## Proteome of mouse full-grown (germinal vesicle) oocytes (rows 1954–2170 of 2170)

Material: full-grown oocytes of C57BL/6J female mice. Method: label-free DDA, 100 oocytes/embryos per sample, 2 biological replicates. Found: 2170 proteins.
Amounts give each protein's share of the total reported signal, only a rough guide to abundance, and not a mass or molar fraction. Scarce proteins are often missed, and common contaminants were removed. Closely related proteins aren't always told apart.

1954. Gins4 – DNA replication complex GINS protein SLD5 [Q99LZ3]; 4.8 ppm, detected in 1 of 2
1955. Bicd2 – Protein bicaudal D homolog 2 [Q921C5]; 4.8 ppm
1956. Ntmt1 – N-terminal Xaa-Pro-Lys N-methyltransferase 1 [Q8R2U4]; 4.8 ppm, detected in 1 of 2
1957. Ptges2 – Prostaglandin E synthase 2 [Q8BWM0]; 4.8 ppm, detected in 1 of 2
1958. Dctn4 – Dynactin subunit 4 [Q8CBY8]; 4.8 ppm, detected in 1 of 2
1959. Trappc5 – Trafficking protein particle complex subunit 5 [Q9CQA1]; 4.7 ppm, detected in 1 of 2
1960. Txndc2 – Thioredoxin domain-containing protein 2 [Q6P902]; 4.7 ppm, detected in 1 of 2
1961. Slc44a1 – Choline transporter-like protein 1 [Q6X893]; 4.7 ppm, detected in 1 of 2
1962. Raet1e – Retinoic acid early-inducible protein 1-epsilon [Q9CZQ6]; 4.7 ppm, detected in 1 of 2
1963. Retreg3 – Reticulophagy regulator 3 [Q9CQV4]; 4.7 ppm, detected in 1 of 2
1964. U2af2 – Splicing factor U2AF 65 kDa subunit [P26369]; 4.7 ppm, detected in 1 of 2
1965. Arhgap17 – Rho GTPase-activating protein 17 [Q3UIA2]; 4.7 ppm, detected in 1 of 2
1966. Acsf2 – Medium-chain acyl-CoA ligase ACSF2, mitochondrial [Q8VCW8]; 4.7 ppm, detected in 1 of 2
1967. Vps13c – Intermembrane lipid transfer protein VPS13C [Q8BX70]; 4.6 ppm, detected in 1 of 2
1968. Sympk – Symplekin [Q80X82]; 4.6 ppm, detected in 1 of 2
1969. Foxo3 – Forkhead box protein O3 [Q9WVH4]; 4.6 ppm, detected in 1 of 2
1970. Gtf2a1l – TFIIA-alpha and beta-like factor [Q8R4I4]; 4.5 ppm, detected in 1 of 2
1971. Sdf4 – 45 kDa calcium-binding protein [Q61112]; 4.5 ppm, detected in 1 of 2
1972. Ctcf – Transcriptional repressor CTCF [Q61164]; 4.5 ppm, detected in 1 of 2
1973. Tom1l1 – TOM1-like protein 1 [Q923U0]; 4.5 ppm, detected in 1 of 2
1974. Rpl32 – Large ribosomal subunit protein eL32 [P62911]; 4.5 ppm, detected in 1 of 2
1975. Capg – Macrophage-capping protein [P24452]; 4.5 ppm, detected in 1 of 2
1976. Mto1 – 5-taurinomethyluridine-[tRNA] synthase subunit MTO1, mitochondrial [Q923Z3]; 4.5 ppm, detected in 1 of 2
1977. Abi1 – Abl interactor 1 [Q8CBW3]; 4.5 ppm, detected in 1 of 2
1978. Hadh – Hydroxyacyl-coenzyme A dehydrogenase, mitochondrial [Q61425]; 4.4 ppm, detected in 1 of 2
1979. Atp13a1 – Endoplasmic reticulum transmembrane helix translocase [Q9EPE9]; 4.3 ppm, detected in 1 of 2
1980. Lasp1 – LIM and SH3 domain protein 1 [Q61792]; 4.3 ppm, detected in 1 of 2
1981. Pde12 – 2',5'-phosphodiesterase 12 [Q3TIU4]; 4.3 ppm
1982. Arrdc1 – Arrestin domain-containing protein 1 [Q99KN1]; 4.3 ppm, detected in 1 of 2
1983. Gkap1 – G kinase-anchoring protein 1 [Q9JMB0]; 4.3 ppm, detected in 1 of 2
1984. Lgals1 – Galectin-1 [P16045]; 4.3 ppm, detected in 1 of 2
1985. Zzef1 – Zinc finger ZZ-type and EF-hand domain-containing protein 1 [Q5SSH7]; 4.3 ppm, detected in 1 of 2
1986. Chmp6 – Charged multivesicular body protein 6 [P0C0A3]; 4.2 ppm, detected in 1 of 2
1987. Srp54 – Signal recognition particle subunit SRP54 [P14576]; 4.1 ppm, detected in 1 of 2
1988. Arhgap28 – Rho GTPase-activating protein 28 [Q8BN58]; 4.1 ppm, detected in 1 of 2
1989. Meak7 – MTOR-associated protein MEAK7 [Q8K0P3]; 4.1 ppm, detected in 1 of 2
1990. Ablim1 – Actin-binding LIM protein 1 [Q8K4G5]; 4.1 ppm
1991. Krt8 – Keratin, type II cytoskeletal 8 [P11679]; 4.1 ppm, detected in 1 of 2
1992. Clip2 – CAP-Gly domain-containing linker protein 2 [Q9Z0H8]; 4.1 ppm, detected in 1 of 2
1993. Tdrd3 – Tudor domain-containing protein 3 [Q91W18]; 4.1 ppm, detected in 1 of 2
1994. Tppp3 – Tubulin polymerization-promoting protein family member 3 [Q9CRB6]; 4 ppm, detected in 1 of 2
1995. Jak1 – Tyrosine-protein kinase JAK1 [P52332]; 4 ppm, detected in 1 of 2
1996. Sumf2 – Inactive C-alpha-formylglycine-generating enzyme 2 [Q8BPG6]; 4 ppm, detected in 1 of 2
1997. Dicer1 – Endoribonuclease Dicer [Q8R418]; 4 ppm, detected in 1 of 2
1998. Pla2g15 – Lysosomal phospholipase A and acyltransferase [Q8VEB4]; 4 ppm, detected in 1 of 2
1999. Mtmr9 – Myotubularin-related protein 9 [Q9Z2D0]; 4 ppm, detected in 1 of 2
2000. Tor1aip1 – Torsin-1A-interacting protein 1 [Q921T2]; 3.9 ppm, detected in 1 of 2
2001. Ipo7 – Importin-7 [Q9EPL8]; 3.9 ppm, detected in 1 of 2
2002. Tsg101 – Tumor susceptibility gene 101 protein [Q61187]; 3.9 ppm, detected in 1 of 2
2003. Mcm2 – DNA replication licensing factor MCM2 [P97310]; 3.9 ppm, detected in 1 of 2
2004. Gstm2 – Glutathione S-transferase Mu 2 [P15626]; 3.9 ppm, detected in 1 of 2
2005. Cnot10 – CCR4-NOT transcription complex subunit 10 [Q8BH15]; 3.8 ppm, detected in 1 of 2
2006. Cr1l – Complement component receptor 1-like protein [Q64735]; 3.8 ppm, detected in 1 of 2
2007. Acadvl – Very long-chain specific acyl-CoA dehydrogenase, mitochondrial [P50544]; 3.8 ppm, detected in 1 of 2
2008. Ppa2 – Inorganic pyrophosphatase 2, mitochondrial [Q91VM9]; 3.8 ppm, detected in 1 of 2
2009. Fdx1 – Adrenodoxin, mitochondrial [P46656]; 3.7 ppm, detected in 1 of 2
2010. Gmppa – Mannose-1-phosphate guanylyltransferase regulatory subunit alpha [Q922H4]; 3.7 ppm, detected in 1 of 2
2011. Slain2 – SLAIN motif-containing protein 2 [Q8CI08]; 3.7 ppm, detected in 1 of 2
2012. Ttc38 – Tetratricopeptide repeat protein 38 [A3KMP2]; 3.7 ppm, detected in 1 of 2
2013. Rflna – Refilin-A [Q7TS73]; 3.7 ppm, detected in 1 of 2
2014. Bloc1s5 – Biogenesis of lysosome-related organelles complex 1 subunit 5 [Q8R015]; 3.7 ppm, detected in 1 of 2
2015. Ankrd17 – Ankyrin repeat domain-containing protein 17 [Q99NH0]; 3.7 ppm, detected in 1 of 2
2016. Eif4g3 – Eukaryotic translation initiation factor 4 gamma 3 [Q80XI3]; 3.7 ppm, detected in 1 of 2
2017. Tsc22d4 – TSC22 domain family protein 4 [Q9EQN3]; 3.7 ppm, detected in 1 of 2
2018. Plpp3 – Phospholipid phosphatase 3 [Q99JY8]; 3.7 ppm, detected in 1 of 2
2019. Uxs1 – UDP-glucuronic acid decarboxylase 1 [Q91XL3]; 3.6 ppm, detected in 1 of 2
2020. Neu3 – Sialidase-3 [Q9JMH7]; 3.6 ppm, detected in 1 of 2
2021. Ubl5 – Ubiquitin-like protein 5 [Q9EPV8]; 3.6 ppm, detected in 1 of 2
2022. Senp8 – Sentrin-specific protease 8 [Q9D2Z4]; 3.6 ppm, detected in 1 of 2
2023. Erc1 – ELKS/Rab6-interacting/CAST family member 1 [Q99MI1]; 3.6 ppm, detected in 1 of 2
2024. Ctnna2 – Catenin alpha-2 [Q61301]; 3.6 ppm, detected in 1 of 2
2025. Bsdc1 – BSD domain-containing protein 1 [Q80Y55]; 3.5 ppm, detected in 1 of 2
2026. Arpc1a – Actin-related protein 2/3 complex subunit 1A [Q9R0Q6]; 3.5 ppm, detected in 1 of 2
2027. Gpx6 – Glutathione peroxidase 6 [Q91WR8]; 3.5 ppm, detected in 1 of 2
2028. Capns1 – Calpain small subunit 1 [O88456]; 3.4 ppm, detected in 1 of 2
2029. Ptgr2 – Prostaglandin reductase 2 [Q8VDQ1]; 3.4 ppm, detected in 1 of 2
2030. Hs1bp3 – HCLS1-binding protein 3 [Q3TC93]; 3.4 ppm, detected in 1 of 2
2031. Arfgap2 – ADP-ribosylation factor GTPase-activating protein 2 [Q99K28]; 3.4 ppm, detected in 1 of 2
2032. Jag1 – Protein jagged-1 [Q9QXX0]; 3.4 ppm, detected in 1 of 2
2033. Exoc3 – Exocyst complex component 3 [Q6KAR6]; 3.4 ppm, detected in 1 of 2
2034. Wdr26 – WD repeat-containing protein 26 [Q8C6G8]; 3.4 ppm, detected in 1 of 2
2035. Trappc11 – Trafficking protein particle complex subunit 11 [B2RXC1]; 3.4 ppm, detected in 1 of 2
2036. Hgsnat – Heparan-alpha-glucosaminide N-acetyltransferase [Q3UDW8]; 3.3 ppm, detected in 1 of 2
2037. Spice1 – Spindle and centriole-associated protein 1 [Q8C804]; 3.3 ppm
2038. Hid1 – Protein HID1 [Q8R1F6]; 3.3 ppm, detected in 1 of 2
2039. Gnl1 – Guanine nucleotide-binding protein-like 1 [P36916]; 3.3 ppm, detected in 1 of 2
2040. Znf428 – Zinc finger protein 428 [Q8C1M2]; 3.3 ppm, detected in 1 of 2
2041. Tmem230 – Transmembrane protein 230 [Q8CIB6]; 3.3 ppm, detected in 1 of 2
2042. Chmp3 – Charged multivesicular body protein 3 [Q9CQ10]; 3.3 ppm, detected in 1 of 2
2043. Myo1e – Unconventional myosin-Ie [E9Q634]; 3.3 ppm, detected in 1 of 2
2044. Maea – E3 ubiquitin-protein transferase MAEA [Q4VC33]; 3.3 ppm, detected in 1 of 2
2045. Rabac1 – Prenylated Rab acceptor protein 1 [Q9Z0S9]; 3.2 ppm, detected in 1 of 2
2046. Nemf – Ribosome quality control complex subunit NEMF [Q8CCP0]; 3.2 ppm, detected in 1 of 2
2047. Dock9 – Dedicator of cytokinesis protein 9 [Q8BIK4]; 3.2 ppm, detected in 1 of 2
2048. Clasp1 – CLIP-associating protein 1 [Q80TV8]; 3.2 ppm, detected in 1 of 2
2049. Cd99l2 – CD99 antigen-like protein 2 [Q8BIF0]; 3.2 ppm, detected in 1 of 2
2050. Patj – InaD-like protein [Q63ZW7]; 3.1 ppm, detected in 1 of 2
2051. Tanc1 – Protein TANC1 [Q0VGY8]; 3.1 ppm
2052. Cog6 – Conserved oligomeric Golgi complex subunit 6 [Q8R3I3]; 3.1 ppm, detected in 1 of 2
2053. Larp4 – La-related protein 4 [Q8BWW4]; 3.1 ppm, detected in 1 of 2
2054. Bcas2 – Pre-mRNA-splicing factor SPF27 [Q9D287]; 3.1 ppm, detected in 1 of 2
2055. Rabgap1 – Rab GTPase-activating protein 1 [A2AWA9]; 3.1 ppm, detected in 1 of 2
2056. Hmga1 – High mobility group protein HMG-I/HMG-Y [P17095]; 3.1 ppm, detected in 1 of 2
2057. Atp6v0a2 – V-type proton ATPase 116 kDa subunit a 2 [P15920]; 3.1 ppm, detected in 1 of 2
2058. Rapgef2 – Rap guanine nucleotide exchange factor 2 [Q8CHG7]; 3.1 ppm, detected in 1 of 2
2059. Nkiras1 – NF-kappa-B inhibitor-interacting Ras-like protein 1 [Q8CEC5]; 3.1 ppm, detected in 1 of 2
2060. Slc39a6 – Zinc transporter ZIP6 [Q8C145]; 3 ppm
2061. Lig1 – DNA ligase 1 [P37913]; 3 ppm, detected in 1 of 2
2062. Pepd – Xaa-Pro dipeptidase [Q11136]; 3 ppm, detected in 1 of 2
2063. Gart – Trifunctional purine biosynthetic protein adenosine-3 [Q64737]; 3 ppm, detected in 1 of 2
2064. Selenoo – Protein adenylyltransferase SelO, mitochondrial [Q9DBC0]; 2.9 ppm, detected in 1 of 2
2065. Tsc1 – Hamartin [Q9EP53]; 2.9 ppm, detected in 1 of 2
2066. Sbf1 – Myotubularin-related protein 5 [Q6ZPE2]; 2.9 ppm, detected in 1 of 2
2067. Atg4b – Cysteine protease ATG4B [Q8BGE6]; 2.8 ppm, detected in 1 of 2
2068. Padi2 – Protein-arginine deiminase type-2 [Q08642]; 2.8 ppm, detected in 1 of 2
2069. Piwil2 – Piwi-like protein 2 [Q8CDG1]; 2.8 ppm, detected in 1 of 2
2070. Gigyf2 – GRB10-interacting GYF protein 2 [Q6Y7W8]; 2.8 ppm, detected in 1 of 2
2071. Ngef – Ephexin-1 [Q8CHT1]; 2.8 ppm, detected in 1 of 2
2072. Trim32 – E3 ubiquitin-protein ligase TRIM32 [Q8CH72]; 2.8 ppm, detected in 1 of 2
2073. Limk2 – LIM domain kinase 2 [O54785]; 2.8 ppm, detected in 1 of 2
2074. Klhl8 – Kelch-like protein 8 [P59280]; 2.8 ppm, detected in 1 of 2
2075. Adss1 – Adenylosuccinate synthetase isozyme 1 [P28650]; 2.7 ppm, detected in 1 of 2
2076. Mtmr3 – Phosphatidylinositol-3,5-bisphosphate 3-phosphatase MTMR3 [Q8K296]; 2.7 ppm, detected in 1 of 2
2077. Szrd1 – SUZ RNA-binding domain-containing [Q6NXN1]; 2.7 ppm, detected in 1 of 2
2078. Mocs2 – Molybdopterin synthase catalytic subunit [Q9Z223]; 2.7 ppm, detected in 1 of 2
2079. Hdhd2 – Haloacid dehalogenase-like hydrolase domain-containing protein 2 [Q3UGR5]; 2.7 ppm, detected in 1 of 2
2080. Rbm39 – RNA-binding protein 39 [Q8VH51]; 2.7 ppm, detected in 1 of 2
2081. Snupn – Snurportin-1 [Q80W37]; 2.6 ppm, detected in 1 of 2
2082. Rbpms – RNA-binding protein with multiple splicing [Q9WVB0]; 2.6 ppm, detected in 1 of 2
2083. Ttc27 – Tetratricopeptide repeat protein 27 [Q8CD92]; 2.6 ppm, detected in 1 of 2
2084. Gins3 – DNA replication complex GINS protein PSF3 [Q9CY94]; 2.6 ppm, detected in 1 of 2
2085. Madd – MAP kinase-activating death domain protein [Q80U28]; 2.6 ppm, detected in 1 of 2
2086. Stk31 – Serine/threonine-protein kinase 31 [Q99MW1]; 2.5 ppm, detected in 1 of 2
2087. Sco1 – Protein SCO1 homolog, mitochondrial [Q5SUC9]; 2.5 ppm, detected in 1 of 2
2088. Cds2 – Phosphatidate cytidylyltransferase 2 [Q99L43]; 2.5 ppm, detected in 1 of 2
2089. Kctd3 – BTB/POZ domain-containing protein KCTD3 [Q8BFX3]; 2.5 ppm, detected in 1 of 2
2090. Mcm7 – DNA replication licensing factor MCM7 [Q61881]; 2.5 ppm, detected in 1 of 2
2091. Ocm – Oncomodulin [P51879]; 2.5 ppm, detected in 1 of 2
2092. Mcm6 – DNA replication licensing factor MCM6 [P97311]; 2.5 ppm, detected in 1 of 2
2093. Gstk1 – Glutathione S-transferase kappa 1 [Q9DCM2]; 2.5 ppm, detected in 1 of 2
2094. Txndc15 – Thioredoxin domain-containing protein 15 [Q6P6J9]; 2.4 ppm, detected in 1 of 2
2095. Ptma – Prothymosin alpha [P26350]; 2.3 ppm, detected in 1 of 2
2096. Gns – N-acetylglucosamine-6-sulfatase [Q8BFR4]; 2.3 ppm, detected in 1 of 2
2097. Pym1 – Partner of Y14 and mago [Q8CHP5]; 2.3 ppm, detected in 1 of 2
2098. Hsd17b8 – (3R)-3-hydroxyacyl-CoA dehydrogenase [P50171]; 2.3 ppm, detected in 1 of 2
2099. Atxn2 – Ataxin-2 [O70305]; 2.3 ppm, detected in 1 of 2
2100. Usp39 – Ubiquitin carboxyl-terminal hydrolase 39 [Q3TIX9]; 2.3 ppm, detected in 1 of 2
2101. Glg1 – Golgi apparatus protein 1 [Q61543]; 2.3 ppm, detected in 1 of 2
2102. Kif1c/Kif16b/Kif13a/… – Kinesin-like protein KIF1C [O35071]; 2.3 ppm, detected in 1 of 2
2103. Eny2 – Transcription and mRNA export factor ENY2 [Q9JIX0]; 2.3 ppm, detected in 1 of 2
2104. Ndufb6 – NADH dehydrogenase [ubiquinone] 1 beta subcomplex subunit 6 [Q3UIU2]; 2.2 ppm, detected in 1 of 2
2105. Fadd – FAS-associated death domain protein [Q61160]; 2.2 ppm, detected in 1 of 2
2106. Soat1 – Sterol O-acyltransferase 1 [Q61263]; 2.2 ppm, detected in 1 of 2
2107. Cog5 – Conserved oligomeric Golgi complex subunit 5 [Q8C0L8]; 2.2 ppm, detected in 1 of 2
2108. Ccno – Cyclin-O [P0C242]; 2.2 ppm, detected in 1 of 2
2109. Galt – Galactose-1-phosphate uridylyltransferase [Q03249]; 2.2 ppm, detected in 1 of 2
2110. Wdr44 – WD repeat-containing protein 44 [Q6NVE8]; 2.2 ppm, detected in 1 of 2
2111. Cc2d1a – Coiled-coil and C2 domain-containing protein 1A [Q8K1A6]; 2.2 ppm, detected in 1 of 2
2112. Tbc1d10b – TBC1 domain family member 10B [Q8BHL3]; 2.2 ppm, detected in 1 of 2
2113. Dpysl3 – Dihydropyrimidinase-related protein 3 [Q62188]; 2 ppm, detected in 1 of 2
2114. Snx6 – Sorting nexin-6 [Q6P8X1]; 2 ppm, detected in 1 of 2
2115. Stambp – STAM-binding protein [Q9CQ26]; 2 ppm, detected in 1 of 2
2116. Ankrd27 – Ankyrin repeat domain-containing protein 27 [Q3UMR0]; 1.9 ppm, detected in 1 of 2
2117. Ramac – RNA guanine-N7 methyltransferase activating subunit [Q9CQY2]; 1.8 ppm, detected in 1 of 2
2118. Fchsd1 – F-BAR and double SH3 domains protein 1 [Q6PFY1]; 1.8 ppm, detected in 1 of 2
2119. Abi2 – Abl interactor 2 [P62484]; 1.8 ppm, detected in 1 of 2
2120. Atg2a – Autophagy-related protein 2 homolog A [Q6P4T0]; 1.7 ppm, detected in 1 of 2
2121. Q6PIU9 – Uncharacterized protein FLJ45252 homolog; 1.7 ppm, detected in 1 of 2
2122. Mzt1 – Mitotic-spindle organizing protein 1 [Q8BUR9]; 1.7 ppm, detected in 1 of 2
2123. Sap30bp – SAP30-binding protein [Q02614]; 1.7 ppm, detected in 1 of 2
2124. Eci2 – Enoyl-CoA delta isomerase 2 [Q9WUR2]; 1.7 ppm, detected in 1 of 2
2125. Scarb1 – Scavenger receptor class B member 1 [Q61009]; 1.7 ppm, detected in 1 of 2
2126. Saal1 – Protein SAAL1 [Q9D2C2]; 1.6 ppm, detected in 1 of 2
2127. Xpnpep1 – Xaa-Pro aminopeptidase 1 [Q6P1B1]; 1.6 ppm, detected in 1 of 2
2128. Dhx15 – ATP-dependent RNA helicase DHX15 [O35286]; 1.6 ppm, detected in 1 of 2
2129. Aplp2 – Amyloid beta precursor like protein 2 [Q06335]; 1.6 ppm, detected in 1 of 2
2130. Tspan14 – Tetraspanin-14 [Q8QZY6]; 1.6 ppm, detected in 1 of 2
2131. Tom1 – Target of Myb1 membrane trafficking protein [O88746]; 1.5 ppm, detected in 1 of 2
2132. Dmxl2 – DmX-like protein 2 [Q8BPN8]; 1.5 ppm, detected in 1 of 2
2133. Tsc2 – Tuberin [Q61037]; 1.5 ppm, detected in 1 of 2
2134. Ppfibp1 – Liprin-beta-1 [Q8C8U0]; 1.5 ppm, detected in 1 of 2
2135. Usp8 – Ubiquitin carboxyl-terminal hydrolase 8 [Q80U87]; 1.5 ppm, detected in 1 of 2
2136. Tmem72 – Transmembrane protein 72 [Q8C3K5]; 1.5 ppm, detected in 1 of 2
2137. Rflnb – Refilin-B [Q5SVD0]; 1.5 ppm, detected in 1 of 2
2138. Dusp7 – Dual specificity protein phosphatase 7 [Q91Z46]; 1.5 ppm, detected in 1 of 2
2139. Fdxr – NADPH:adrenodoxin oxidoreductase, mitochondrial [Q61578]; 1.5 ppm, detected in 1 of 2
2140. Strn4 – Striatin-4 [P58404]; 1.5 ppm, detected in 1 of 2
2141. Exoc7 – Exocyst complex component 7 [O35250]; 1.3 ppm, detected in 1 of 2
2142. Aldh1l1 – Cytosolic 10-formyltetrahydrofolate dehydrogenase [Q8R0Y6]; 1.3 ppm, detected in 1 of 2
2143. Ppie – Peptidyl-prolyl cis-trans isomerase E [Q9QZH3]; 1.2 ppm, detected in 1 of 2
2144. Hook3 – Protein Hook homolog 3 [Q8BUK6]; 1.1 ppm, detected in 1 of 2
2145. Ppil4 – Peptidyl-prolyl cis-trans isomerase-like 4 [Q9CXG3]; 1.1 ppm, detected in 1 of 2
2146. Arf4 – ADP-ribosylation factor 4 [P61750]; 1.1 ppm, detected in 1 of 2
2147. Cog1 – Conserved oligomeric Golgi complex subunit 1 [Q9Z160]; 1 ppm, detected in 1 of 2
2148. Rfc1 – Replication factor C subunit 1 [P35601]; 1 ppm, detected in 1 of 2
2149. Prom1 – Prominin-1 [O54990]; 1 ppm, detected in 1 of 2
2150. Ppil3 – Peptidyl-prolyl cis-trans isomerase-like 3 [Q9D6L8]; 1 ppm, detected in 1 of 2
2151. Dohh – Deoxyhypusine hydroxylase [Q99LN9]; 0.98 ppm, detected in 1 of 2
2152. Cdc123 – Translation initiation factor eIF2 assembly protein [Q8CII2]; 0.97 ppm, detected in 1 of 2
2153. Bag4 – BAG family molecular chaperone regulator 4 [Q8CI61]; 0.86 ppm, detected in 1 of 2
2154. Hmgn5 – High mobility group nucleosome-binding domain-containing protein 5 [Q9JL35]; 0.82 ppm, detected in 1 of 2
2155. Polr2h – DNA-directed RNA polymerases I, II, and III subunit RPABC3 [Q923G2]; 0.81 ppm, detected in 1 of 2
2156. Fam91a1 – Protein FAM91A1 [Q3UVG3]; 0.75 ppm, detected in 1 of 2
2157. Chaf1a – Chromatin assembly factor 1 subunit A [Q9QWF0]; 0.69 ppm, detected in 1 of 2
2158. Nhp2 – H/ACA ribonucleoprotein complex subunit 2 [Q9CRB2]; 0.6 ppm, detected in 1 of 2
2159. Cd164l2 – CD164 sialomucin-like 2 protein [Q9D6W7]; 0.59 ppm, detected in 1 of 2
2160. Lemd2 – LEM domain-containing protein 2 [Q6DVA0]; 0.53 ppm, detected in 1 of 2
2161. Plcg2 – 1-phosphatidylinositol 4,5-bisphosphate phosphodiesterase gamma-2 [Q8CIH5]; 0.52 ppm, detected in 1 of 2
2162. Brme1 – Break repair meiotic recombinase recruitment factor 1 [Q6DIA7]; 0.51 ppm, detected in 1 of 2
2163. Gga1 – ADP-ribosylation factor-binding protein GGA1 [Q8R0H9]; 0.5 ppm, detected in 1 of 2
2164. Tram1 – Translocating chain-associated membrane protein 1 [Q91V04]; 0.49 ppm, detected in 1 of 2
2165. Jakmip1 – Janus kinase and microtubule-interacting protein 1 [Q8BVL9]; 0.48 ppm, detected in 1 of 2
2166. Inpp1 – Inositol polyphosphate 1-phosphatase [P49442]; 0.47 ppm, detected in 1 of 2
2167. Sart1 – U4/U6.U5 tri-snRNP-associated protein 1 [Q9Z315]; 0.36 ppm, detected in 1 of 2
2168. Cnnm4 – Metal transporter CNNM4 [Q69ZF7]; 0.35 ppm, detected in 1 of 2
2169. Irf3 – Interferon regulatory factor 3 [P70671]; 0.34 ppm, detected in 1 of 2
2170. Scyl3 – Protein-associating with the carboxyl-terminal domain of ezrin [Q9DBQ7]; 0.27 ppm, detected in 1 of 2